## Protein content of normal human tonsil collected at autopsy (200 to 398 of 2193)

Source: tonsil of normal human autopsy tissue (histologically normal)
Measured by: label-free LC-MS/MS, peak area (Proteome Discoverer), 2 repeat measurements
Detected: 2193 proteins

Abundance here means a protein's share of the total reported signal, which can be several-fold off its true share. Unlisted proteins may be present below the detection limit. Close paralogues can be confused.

200. H3C15, Histone H3.2 [Q71DI3] — 0.051%
201. F2, Prothrombin [P00734] — 0.051%
202. S100A11, Protein S100-A11 [P31949] — 0.051%
203. CLTC, Clathrin heavy chain 1 [Q00610] — 0.051%
204. LMNA, Prelamin-A/C [P02545] — 0.049%
205. HNRNPH1, Heterogeneous nuclear ribonucleoprotein H [P31943] — 0.049%
206. CALR, Calreticulin [P27797] — 0.049%
207. ACO2, Aconitate hydratase, mitochondrial [Q99798] — 0.048%
208. RAB1B, Ras-related protein Rab-1B [Q9H0U4] — 0.047%
209. RAB1A, Ras-related protein Rab-1A [P62820] — 0.047%
210. RAN, GTP-binding nuclear protein Ran [P62826] — 0.046%
211. VCP, Transitional endoplasmic reticulum ATPase [P55072] — 0.046%
212. PRDX5, Peroxiredoxin-5, mitochondrial [P30044] — 0.046%
213. RAC2, Ras-related C3 botulinum toxin substrate 2 [P15153] — 0.046%
214. RPLP0, Large ribosomal subunit protein uL10 [P05388] — 0.046%
215. MYH9, Myosin-9 [P35579] — 0.046%
216. PCBP3, Poly(rC)-binding protein 3 [P57721] — 0.045%
217. CFL1, Cofilin-1 [P23528] — 0.045%
218. TPSAB1, Tryptase alpha/beta-1 [Q15661] — 0.045%
219. VTN, Vitronectin [P04004] — 0.045%
220. P4HB, Protein disulfide-isomerase [P07237] — 0.044%
221. ANXA5, Annexin A5 [P08758] — 0.044%
222. HNRNPAB, Heterogeneous nuclear ribonucleoprotein A/B [Q99729] — 0.044%
223. NME2P1, Putative nucleoside diphosphate kinase [O60361] — 0.043%
224. ITIH1, Inter-alpha-trypsin inhibitor heavy chain H1 [P19827] — 0.043%
225. HNRNPH2, Heterogeneous nuclear ribonucleoprotein H2 [P55795] — 0.043%
226. PYGM, Glycogen phosphorylase, muscle form [P11217] — 0.043%
227. RAC1, Ras-related C3 botulinum toxin substrate 1 [P63000] — 0.043%
228. GDI2, Rab GDP dissociation inhibitor beta [P50395] — 0.043%
229. ARF3, ADP-ribosylation factor 3 [P61204] — 0.043%
230. CD9, CD9 antigen [P21926] — 0.043%
231. RACK1, Small ribosomal subunit protein RACK1 [P63244] — 0.042%
232. PCBP2, Poly(rC)-binding protein 2 [Q15366] — 0.042%
233. NME1, Nucleoside diphosphate kinase A [P15531] — 0.042%
234. KRT15, Keratin, type I cytoskeletal 15 [P19012] — 0.042%
235. IGHA2, Immunoglobulin heavy constant alpha 2 [P01877] — 0.041%
236. EEF1D, Elongation factor 1-delta [P29692] — 0.041%
237. TUBB6, Tubulin beta-6 chain [Q9BUF5] — 0.041%
238. EZR, Ezrin [P15311] — 0.041%
239. PDIA3, Protein disulfide-isomerase A3 [P30101] — 0.041%
240. C6orf89, Bombesin receptor-activated protein C6orf89 [Q6UWU4] — 0.041%, detected in 1 of 2
241. MYL4, Myosin light chain 4 [P12829] — 0.041%, detected in 1 of 2
242. RPSA, Small ribosomal subunit protein uS2 [P08865] — 0.041%
243. HNRNPC, Heterogeneous nuclear ribonucleoproteins C1/C2 [P07910] — 0.04%
244. CALML3, Calmodulin-like protein 3 [P27482] — 0.04%
245. RAB8A, Ras-related protein Rab-8A [P61006] — 0.04%
246. RPLP2, Large ribosomal subunit protein P2 [P05387] — 0.04%
247. PSME1, Proteasome activator complex subunit 1 [Q06323] — 0.04%
248. RAB10, Ras-related protein Rab-10 [P61026] — 0.04%
249. EEF1B2, Elongation factor 1-beta [P24534] — 0.04%
250. HSPD1, 60 kDa heat shock protein, mitochondrial [P10809] — 0.04%
251. RPL12, Large ribosomal subunit protein uL11 [P30050] — 0.039%
252. SLC25A31, ADP/ATP translocase 4 [Q9H0C2] — 0.039%
253. RPL11, Large ribosomal subunit protein uL5 [P62913] — 0.039%
254. ACTN3, Alpha-actinin-3 [Q08043] — 0.039%
255. ARF5, ADP-ribosylation factor 5 [P84085] — 0.039%
256. MSN, Moesin [P26038] — 0.039%
257. COX4I1, Cytochrome c oxidase subunit 4 isoform 1, mitochondrial [P13073] — 0.039%
258. ALDH1A1, Aldehyde dehydrogenase 1A1 [P00352] — 0.039%
259. RAB8B, Ras-related protein Rab-8B [Q92930] — 0.039%
260. HSP90AB3P, Putative heat shock protein HSP 90-beta-3 [Q58FF7] — 0.038%
261. H2BC19P, Putative histone H2B type 2-D [Q6DRA6] — 0.038%
262. PRDX3, Thioredoxin-dependent peroxide reductase, mitochondrial [P30048] — 0.037%
263. LUM, Lumican [P51884] — 0.037%
264. COX7A2, Cytochrome c oxidase subunit 7A2, mitochondrial [P14406] — 0.037%
265. UBA1, Ubiquitin-like modifier-activating enzyme 1 [P22314] — 0.037%
266. ARPC4, Actin-related protein 2/3 complex subunit 4 [P59998] — 0.037%
267. RPL29, Large ribosomal subunit protein eL29 [P47914] — 0.036%
268. HSP90AB4P, Putative heat shock protein HSP 90-beta 4 [Q58FF6] — 0.036%
269. PDIA4, Protein disulfide-isomerase A4 [P13667] — 0.036%
270. RPL27A, Large ribosomal subunit protein uL15 [P46776] — 0.036%
271. WDR1, WD repeat-containing protein 1 [O75083] — 0.036%
272. PARK7, Parkinson disease protein 7 [Q99497] — 0.036%
273. IQGAP1, Ras GTPase-activating-like protein IQGAP1 [P46940] — 0.035%
274. S100A2, Protein S100-A2 [P29034] — 0.035%
275. CBR1, Carbonyl reductase [NADPH] 1 [P16152] — 0.035%
276. ATP2A1, Sarcoplasmic/endoplasmic reticulum calcium ATPase 1 [O14983] — 0.035%
277. PGAM2, Phosphoglycerate mutase 2 [P15259] — 0.035%
278. CKMT1A, Creatine kinase U-type, mitochondrial [P12532] — 0.035%
279. PDIA6, Protein disulfide-isomerase A6 [Q15084] — 0.035%
280. RDX, Radixin [P35241] — 0.035%
281. CFL2, Cofilin-2 [Q9Y281] — 0.035%
282. EIF4A2, Eukaryotic initiation factor 4A-II [Q14240] — 0.035%
283. CFH, Complement factor H [P08603] — 0.035%
284. SLC25A6, ADP/ATP translocase 3 [P12236] — 0.035%
285. SLC25A5, ADP/ATP translocase 2 [P05141] — 0.035%
286. RPS28, Small ribosomal subunit protein eS28 [P62857] — 0.034%
287. HNRNPA2B1, Heterogeneous nuclear ribonucleoproteins A2/B1 [P22626] — 0.034%
288. RPL14, Large ribosomal subunit protein eL14 [P50914] — 0.034%
289. RAC3, Ras-related C3 botulinum toxin substrate 3 [P60763] — 0.034%
290. KRT73, Keratin, type II cytoskeletal 73 [Q86Y46] — 0.034%
291. HNRNPA1, Heterogeneous nuclear ribonucleoprotein A1 [P09651] — 0.034%
292. TYMP, Thymidine phosphorylase [P19971] — 0.034%
293. PLG, Plasminogen [P00747] — 0.033%
294. HLA-E, HLA class I histocompatibility antigen, alpha chain E [P13747] — 0.033%
295. RPLP1, Large ribosomal subunit protein P1 [P05386] — 0.033%
296. EIF4A1, Eukaryotic initiation factor 4A-I [P60842] — 0.033%
297. MACROH2A1, Core histone macro-H2A.1 [O75367] — 0.033%
298. TLN1, Talin-1 [Q9Y490] — 0.033%
299. PYGB, Glycogen phosphorylase, brain form [P11216] — 0.033%
300. SLC25A4, ADP/ATP translocase 1 [P12235] — 0.033%
301. HLA-B, HLA class I histocompatibility antigen, B alpha chain [P01889] — 0.033%
302. RHOQ, Rho-related GTP-binding protein RhoQ [P17081] — 0.033%
303. SEPTIN7, Septin-7 [Q16181] — 0.032%
304. TNNI1, Troponin I, slow skeletal muscle [P19237] — 0.032%
305. CAPZA2, F-actin-capping protein subunit alpha-2 [P47755] — 0.032%
306. S100A4, Protein S100-A4 [P26447] — 0.032%
307. PRDX4, Peroxiredoxin-4 [Q13162] — 0.032%
308. F13A1, Coagulation factor XIII A chain [P00488] — 0.032%
309. CA2, Carbonic anhydrase 2 [P00918] — 0.032%
310. ADH5, Alcohol dehydrogenase class-3 [P11766] — 0.032%
311. CLTCL1, Clathrin heavy chain 2 [P53675] — 0.031%
312. HADHA, Trifunctional enzyme subunit alpha, mitochondrial [P40939] — 0.031%
313. RPS5, Small ribosomal subunit protein uS7 [P46782] — 0.031%, detected in 1 of 2
314. ALDH2, Aldehyde dehydrogenase, mitochondrial [P05091] — 0.031%
315. ACTR3, Actin-related protein 3 [P61158] — 0.031%
316. KRT16, Keratin, type I cytoskeletal 16 [P08779] — 0.031%
317. KRT14, Keratin, type I cytoskeletal 14 [P02533] — 0.031%
318. TAGLN2, Transgelin-2 [P37802] — 0.031%
319. IGHM, Immunoglobulin heavy constant mu [P01871] — 0.031%
320. GLUD1, Glutamate dehydrogenase 1, mitochondrial [P00367] — 0.031%
321. NCL, Nucleolin [P19338] — 0.03%
322. RPL22, Large ribosomal subunit protein eL22 [P35268] — 0.03%
323. FH, Fumarate hydratase, mitochondrial [P07954] — 0.03%
324. TKT, Transketolase [P29401] — 0.03%
325. ITIH4, Inter-alpha-trypsin inhibitor heavy chain H4 [Q14624] — 0.029%
326. MYH7B, Myosin-7B [A7E2Y1] — 0.029%
327. TAGLN, Transgelin [Q01995] — 0.029%
328. CD81, CD81 antigen [P60033] — 0.029%
329. TGFBI, Transforming growth factor-beta-induced protein ig-h3 [Q15582] — 0.029%
330. XRCC6, X-ray repair cross-complementing protein 6 [P12956] — 0.029%
331. PYGL, Glycogen phosphorylase, liver form [P06737] — 0.028%
332. RPS13, Small ribosomal subunit protein uS15 [P62277] — 0.028%
333. VDAC1, Non-selective voltage-gated ion channel VDAC1 [P21796] — 0.028%
334. AFM, Afamin [P43652] — 0.028%
335. EIF5A, Eukaryotic translation initiation factor 5A-1 [P63241] — 0.028%
336. DCN, Decorin [P07585] — 0.028%
337. RPL18, Large ribosomal subunit protein eL18 [Q07020] — 0.028%
338. CBR3, Carbonyl reductase [NADPH] 3 [O75828] — 0.028%
339. NME2, Nucleoside diphosphate kinase B [P22392] — 0.028%
340. SPTAN1, Spectrin alpha chain, non-erythrocytic 1 [Q13813] — 0.028%
341. GRHPR, Glyoxylate reductase/hydroxypyruvate reductase [Q9UBQ7] — 0.027%
342. APOB, Apolipoprotein B-100 [P04114] — 0.027%
343. MT-CO2, Cytochrome c oxidase subunit 2 [P00403] — 0.027%, detected in 1 of 2
344. HNRNPA3, Heterogeneous nuclear ribonucleoprotein A3 [P51991] — 0.027%
345. GOT2, Aspartate aminotransferase, mitochondrial [P00505] — 0.027%
346. MYCBP2, E3 ubiquitin-protein ligase MYCBP2 [O75592] — 0.027%, detected in 1 of 2
347. HSP90AA5P, Putative heat shock protein HSP 90-alpha A5 [Q58FG0] — 0.027%
348. H1-5, Histone H1.5 [P16401] — 0.027%
349. HNRNPF, Heterogeneous nuclear ribonucleoprotein F [P52597] — 0.027%
350. RPL23A, Large ribosomal subunit protein uL23 [P62750] — 0.026%
351. ACTR2, Actin-related protein 2 [P61160] — 0.026%
352. PGD, 6-phosphogluconate dehydrogenase, decarboxylating [P52209] — 0.026%
353. SLC4A1, Band 3 anion transport protein [P02730] — 0.026%
354. RPS2, Small ribosomal subunit protein uS5 [P15880] — 0.026%
355. MYH14, Myosin-14 [Q7Z406] — 0.026%
356. SHROOM3, Protein Shroom3 [Q8TF72] — 0.026%, detected in 1 of 2
357. RNH1, Ribonuclease inhibitor [P13489] — 0.026%
358. RPN1, Dolichyl-diphosphooligosaccharide--protein glycosyltransferase subunit 1 [P04843] — 0.025%
359. IGKV3D-20, Immunoglobulin kappa variable 3D-20 [A0A0C4DH25] — 0.025%
360. MYH11, Myosin-11 [P35749] — 0.025%
361. NPM1, Nucleophosmin [P06748] — 0.025%
362. GANAB, Neutral alpha-glucosidase AB [Q14697] — 0.025%
363. TUFM, Elongation factor Tu, mitochondrial [P49411] — 0.025%
364. BTF3, Transcription factor BTF3 [P20290] — 0.025%
365. FLNB, Filamin-B [O75369] — 0.025%
366. IGKV2-28, Immunoglobulin kappa variable 2-28 [A0A075B6P5] — 0.025%
367. IGKV2D-30, Immunoglobulin kappa variable 2D-30 [A0A075B6S6] — 0.025%
368. CS, Citrate synthase, mitochondrial [O75390] — 0.025%
369. ATP2A2, Sarcoplasmic/endoplasmic reticulum calcium ATPase 2 [P16615] — 0.025%
370. RBMXL1, RNA binding motif protein, X-linked-like-1 [Q96E39] — 0.025%
371. KRT77, Keratin, type II cytoskeletal 1b [Q7Z794] — 0.025%
372. LYZ, Lysozyme C [P61626] — 0.024%
373. RPL30, Large ribosomal subunit protein eL30 [P62888] — 0.024%
374. GLUD2, Glutamate dehydrogenase 2, mitochondrial [P49448] — 0.024%
375. RPL21, Large ribosomal subunit protein eL21 [P46778] — 0.024%
376. BGN, Biglycan [P21810] — 0.024%
377. SYNCRIP, Heterogeneous nuclear ribonucleoprotein Q [O60506] — 0.024%
378. SEPTIN2, Septin-2 [Q15019] — 0.024%
379. UGP2, UTP--glucose-1-phosphate uridylyltransferase [Q16851] — 0.024%
380. SFPQ, Splicing factor, proline- and glutamine-rich [P23246] — 0.024%
381. CAVIN1, Caveolae-associated protein 1 [Q6NZI2] — 0.024%
382. PLS3, Plastin-3 [P13797] — 0.023%
383. CD44, CD44 antigen [P16070] — 0.023%
384. HNRNPR, Heterogeneous nuclear ribonucleoprotein R [O43390] — 0.023%
385. RPS8, Small ribosomal subunit protein eS8 [P62241] — 0.023%
386. FLNC, Filamin-C [Q14315] — 0.023%
387. DPYSL3, Dihydropyrimidinase-related protein 3 [Q14195] — 0.023%
388. HSPE1, 10 kDa heat shock protein, mitochondrial [P61604] — 0.023%
389. RPS3A, Small ribosomal subunit protein eS1 [P61247] — 0.023%
390. RPS19, Small ribosomal subunit protein eS19 [P39019] — 0.023%
391. RPS9, Small ribosomal subunit protein uS4 [P46781] — 0.023%
392. AKR1A1, Aldo-keto reductase family 1 member A1 [P14550] — 0.023%
393. S100A9, Protein S100-A9 [P06702] — 0.023%
394. PHB2, Prohibitin-2 [Q99623] — 0.023%
395. PSMB2, Proteasome subunit beta type-2 [P49721] — 0.023%
396. VAT1, Synaptic vesicle membrane protein VAT-1 homolog [Q99536] — 0.023%
397. EEF1G, Elongation factor 1-gamma [P26641] — 0.023%
398. HSPB6, Heat shock protein beta-6 [O14558] — 0.022%